**Pseudomonas aeruginosa PA2725 – Probable chaperone**

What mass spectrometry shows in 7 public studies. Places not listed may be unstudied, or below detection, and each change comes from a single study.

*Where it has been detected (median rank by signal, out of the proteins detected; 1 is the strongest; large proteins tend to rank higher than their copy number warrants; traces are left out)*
cultured cells; rank 1600 of 3500 (6 studies, 850 to 1800)
cultured cells (Pseudomonas aeruginosa with Pseudomonas phage WCHPA-P1); rank 1600 of 3400 (1 study)
cultured cells (Pseudomonas aeruginosa with Pseudomonas phage phiKZ); rank 1600 of 3300 (1 study)

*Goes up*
carbenicillin (4 h) vs untreated 4 h control — Pseudomonas aeruginosa clinical isolate LESB58 grown in cation-adjusted Mueller-Hinton broth — 1.7x (n=4)
carbenicillin (4 h) vs untreated 4 h control — Pseudomonas aeruginosa clinical isolate LESlike1 grown in cation-adjusted Mueller-Hinton broth — 5x (n=4)